lipA (Lipoyl synthase), Pseudomonas putida

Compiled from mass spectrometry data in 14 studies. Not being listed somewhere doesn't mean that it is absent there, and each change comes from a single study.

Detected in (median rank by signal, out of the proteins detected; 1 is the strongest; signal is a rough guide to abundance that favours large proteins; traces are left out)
* cultured cells [#820 of 1900 (13 studies, middle half 570 to 840)]

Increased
* 2-aminoethylphosphonate as sole phosphorus source vs low phosphate — membrane-enriched fraction of cultured Pseudomonas putida BIRD-1 ΔaepXVW mutant cells — 10-fold (n=3)
* p-coumarate added to D-alanine and L-malate vs D-alanine and L-malate alone — engineered Pseudomonas putida KT2440 strain grown in M9 minimal medium — 1.5-fold (n=3)

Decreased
* L-malate added to D-alanine vs D-alanine alone — engineered Pseudomonas putida KT2440 strain grown in M9 minimal medium — 1.9-fold (n=3)
* acetate vs glucose as carbon source — Pseudomonas putida KT2440 wild-type strain cultures — 6-fold (n=3)
* evolved strain LSM1 vs parental strain JE3692, both in high sugar mixture medium — cells of engineered Pseudomonas putida KT2440 strains — 1.8-fold (n=4)
* high sugar mixture vs glucose minimal medium, evolved strain LSM1 — cells of engineered Pseudomonas putida KT2440 strains — 1.5-fold (n=4)
* 24 h vs 8 h in deepwell plates — Pseudomonas putida KT2440 engineered strain 2595 — 9.8-fold (n=3)
* 48 h vs 8 h in deepwell plates — Pseudomonas putida KT2440 engineered strain 2595 — 10-fold (n=3)
* 24 h vs 8 h in tubes — Pseudomonas putida KT2440 engineered strain 2595 — 2.7-fold (n=3)
* 48 h vs 8 h in tubes — Pseudomonas putida KT2440 engineered strain 2595 — 7.1-fold (n=3)
* CRISPRi of PP_0812, PP_0815 vs control strain — Pseudomonas putida KT2440 isoprenol-producing CRISPRi strains — 11-fold (n=3)
* CRISPRi of PP_0812, PP_1769 vs control strain — Pseudomonas putida KT2440 isoprenol-producing CRISPRi strains — 4.2-fold (n=3)
* CRISPRi of PP_0812, PP_4189 vs control strain — Pseudomonas putida KT2440 isoprenol-producing CRISPRi strains — 9.4-fold (n=3)
* CRISPRi PP_0368+PP_0437 vs control strain — Pseudomonas putida KT2440 CRISPRi strains engineered for isoprenol production — 2.3-fold (n=3)
* CRISPRi PP_0368+PP_0528+PP_0812 vs control strain — Pseudomonas putida KT2440 CRISPRi strains engineered for isoprenol production — 3.1-fold (n=3)
* CRISPRi PP_0368+PP_0751+PP_0812+PP_0815 vs control strain — Pseudomonas putida KT2440 CRISPRi strains engineered for isoprenol production — 5.1-fold (n=3)
* CRISPRi PP_0368+PP_0751+PP_0812 vs control strain — Pseudomonas putida KT2440 CRISPRi strains engineered for isoprenol production — 1.9-fold (n=3); this study has 13 more such comparisons